== DCP2 m7GpppN-mRNA hydrolase, Saccharomyces cerevisiae ==

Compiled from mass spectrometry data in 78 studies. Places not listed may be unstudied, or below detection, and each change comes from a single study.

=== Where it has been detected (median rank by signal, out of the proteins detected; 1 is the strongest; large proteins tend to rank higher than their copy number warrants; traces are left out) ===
• meiotic cells  #1000 of 2600 (1 study)
• cultured cells  #1200 of 3300 (66 studies, middle half 980 to 1500)
• colonies  #1100 of 2500 (1 study)

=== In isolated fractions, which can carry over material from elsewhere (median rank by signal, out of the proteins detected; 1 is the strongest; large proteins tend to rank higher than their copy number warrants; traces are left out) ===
• cultured cells, crude membranes  #360 of 3500 (1 study)
• cultured cells, carbonate-washed membranes  #400 of 2900 (1 study)
• cultured cells, soluble fraction  #330 of 1800 (1 study)
• cultured cells, ribosomes  #550 of 1900 (1 study)
• cultured cells, chromatin  #990 of 4300 (2 studies, 820 to 1200)
• cultured cells, insoluble fraction  #870 of 3300 (1 study)

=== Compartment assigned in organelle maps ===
• cytosol  yeast cells

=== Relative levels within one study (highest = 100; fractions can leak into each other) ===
• fractions of cultured cells: 1,000 g pellet 100, 3,000 g pellet 85, 6,000 g pellet 61, 12,000 g pellet 41, down to 78,000 g pellet 2

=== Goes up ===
• Saccharomyces cerevisiae cells | 37 °C for 60 min vs 25 °C, Hsf1-depleted Msn2/4-deleted cells | 1.6x (n=3)
• Saccharomyces cerevisiae anchor-away strain cells | 42 °C for 30 min vs 25 °C, Hsf1-depleted Msn2/4-deleted cells | 1.7x (n=3)
• mitochondria isolated from Saccharomyces cerevisiae YPH499 cells | Sam37 S194E,S199E,T201E phosphomimetic mutant vs wild type, both at 37 °C | 1.8x (n=4)
• mitochondria isolated from Saccharomyces cerevisiae YPH499 cells | 37 °C vs 23 °C in wild type | 1.9x (n=4)

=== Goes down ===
• Saccharomyces cerevisiae cells | 42 °C for 60 min vs 25 °C, wild type | 1.7x (n=3)

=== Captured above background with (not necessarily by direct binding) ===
• TAP-tag purifications from Saccharomyces cerevisiae cells vs total protein extract of Saccharomyces cerevisiae cells | Dhh1-TAP pull-down vs total extract | 23000x (n=3)
• TAP-tag purifications from Saccharomyces cerevisiae cells vs total protein extract of Saccharomyces cerevisiae cells | Lsm1-TAP pull-down vs total extract | 4600x (n=3)
• TAP-tag purifications from Saccharomyces cerevisiae cells vs total protein extract of Saccharomyces cerevisiae cells | Lsm7-TAP pull-down vs total extract | 2700x (n=3)
• TAP-tag purifications from Saccharomyces cerevisiae cells vs total protein extract of Saccharomyces cerevisiae cells | Pat1-TAP pull-down vs total extract | 130x (n=3)
• Saccharomyces cerevisiae eIF2A-TAP strain with catalytic-dead Xrn1 (D206A), grown in YPGlu medium | eIF2A-TAP pull-down vs total lysate input | 14x (n=6)
• GFP-trap pull-downs from Saccharomyces cerevisiae W303 cells | Mcm4-GFP pull-down vs untagged control, both untreated | 2.4x (n=4)

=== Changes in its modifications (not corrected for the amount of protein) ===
• S320 phosphorylation (P53550): Saccharomyces cerevisiae cells grown in synthetic dextrose complete medium | rapamycin for 1 h vs untreated, in npr1 deletion cells | 2.4x lower (n=3)
• S577 phosphorylation (P53550): Saccharomyces cerevisiae BY4741 cells | starvation vs exponential growth | 16x higher (n=2)
• S589 phosphorylation (P53550): Saccharomyces cerevisiae BY4741 cells | starvation vs exponential growth | 2x higher (n=2)
• S652 phosphorylation (P53550): Saccharomyces cerevisiae wild-type cells grown in synthetic dextrose complete medium | nitrogen starvation vs exponential growth, wild type | 1.8x lower (n=6)
• S679 phosphorylation (P53550): Saccharomyces cerevisiae cells grown in SD medium | 8 days of starvation vs exponential growth, both untreated | 1.9x lower (n=3)
• S725 phosphorylation (P53550): Saccharomyces cerevisiae cells grown in synthetic dextrose complete medium | rapamycin for 1 h vs untreated, in npr1 deletion cells | 2.1x higher (n=3)
• S728 phosphorylation (P53550): Saccharomyces cerevisiae wild-type cells grown in synthetic dextrose complete medium | nitrogen starvation vs exponential growth, wild type | 1.5x higher (n=6)
• S728 phosphorylation (P53550): Saccharomyces cerevisiae BY4741 cells | starvation vs exponential growth | 11x higher (n=2)
• S729 phosphorylation (P53550): Saccharomyces cerevisiae wild-type cells grown in synthetic dextrose complete medium | nitrogen starvation vs exponential growth, wild type | 14x lower (n=6)
• S729 phosphorylation (P53550): Saccharomyces cerevisiae BY4741 cells | starvation vs exponential growth | 5x higher (n=2)
• S730 phosphorylation (P53550): Saccharomyces cerevisiae cells grown in synthetic dextrose complete medium | rapamycin for 1 h vs untreated, in npr1 deletion cells | 3x higher (n=3)
• S743 phosphorylation (P53550): Saccharomyces cerevisiae cells grown in synthetic dextrose complete medium | rapamycin for 1 h vs untreated, in npr1 deletion cells | 2x higher (n=3)
• S743 phosphorylation (P53550): Saccharomyces cerevisiae wild-type cells grown in synthetic dextrose complete medium | nitrogen starvation vs exponential growth, wild type | 2x higher (n=6)
• S746 phosphorylation (P53550): Saccharomyces cerevisiae cells grown in synthetic dextrose complete medium | rapamycin for 1 h vs untreated, in npr1 deletion cells | 2.3x higher (n=3)
• S746 phosphorylation (P53550): Saccharomyces cerevisiae wild-type cells grown in synthetic dextrose complete medium | nitrogen starvation vs exponential growth, wild type | 2.8x higher (n=6)
• S747 phosphorylation (P53550): Saccharomyces cerevisiae cells grown in synthetic dextrose complete medium | rapamycin for 1 h vs untreated, in npr1 deletion cells | 2.1x higher (n=3)
• S747 phosphorylation (P53550): Saccharomyces cerevisiae BY4741 cells | starvation vs exponential growth | 5.8x higher (n=2)
• S751 phosphorylation (P53550): Saccharomyces cerevisiae cells grown in SD medium | 8 days of starvation vs exponential growth, both untreated | 27x lower (n=3)
• S751 phosphorylation (P53550): Saccharomyces cerevisiae BY4741 cells | starvation vs exponential growth | 12x lower (n=2)
• S778 phosphorylation (P53550): Saccharomyces cerevisiae BY4741 cells | starvation vs exponential growth | 1.8x higher (n=2)
• S817 phosphorylation (P53550): Saccharomyces cerevisiae wild-type cells grown in synthetic dextrose complete medium | nitrogen starvation vs exponential growth, wild type | 1.7x lower (n=6)
• S848 and/or S851 phosphorylation (P53550): Saccharomyces cerevisiae cells grown in SD medium | 8 days of starvation vs exponential growth, both untreated | quantified only in day 8 untreated (n=3)
• S853 phosphorylation (P53550): Saccharomyces cerevisiae wild-type cells grown in synthetic dextrose complete medium | nitrogen starvation vs exponential growth, wild type | 2.6x lower (n=6)
• S869 phosphorylation (P53550): Saccharomyces cerevisiae cells grown in SD medium | 8 days of starvation vs exponential growth, both untreated | quantified only in day 8 untreated (n=3)
• S894 phosphorylation (P53550): Saccharomyces cerevisiae cells grown in SD medium | 8 days of starvation vs exponential growth, both untreated | quantified only in day 8 untreated (n=3)
• S960 phosphorylation (P53550): Saccharomyces cerevisiae BY4741 cells | starvation vs exponential growth | 17x higher (n=2)
• T471 phosphorylation (P53550): Saccharomyces cerevisiae wild-type cells grown in synthetic dextrose complete medium | nitrogen starvation vs exponential growth, wild type | 2.4x higher (n=6)
• T677 phosphorylation (P53550): Saccharomyces cerevisiae cells grown in synthetic dextrose complete medium | rapamycin for 1 h vs untreated, in npr1 deletion cells | 1.5x higher (n=3)
• T677 phosphorylation (P53550): Saccharomyces cerevisiae wild-type cells grown in synthetic dextrose complete medium | nitrogen starvation vs exponential growth, wild type | 1.6x lower (n=6)
• T686 phosphorylation (P53550): meiotic prophase-arrested ndt80 pph3 deletion Saccharomyces cerevisiae diploid cells | SPO11 (DNA breaks) vs spo11-Y135F catalytic mutant (no breaks) | 8.8x higher (n=3)
• T710 phosphorylation (P53550): Saccharomyces cerevisiae wild-type cells grown in synthetic dextrose complete medium | nitrogen starvation vs exponential growth, wild type | 3.8x lower (n=6)
• T710 phosphorylation (P53550): Saccharomyces cerevisiae BY4741 cells | starvation vs exponential growth | 11x higher (n=2)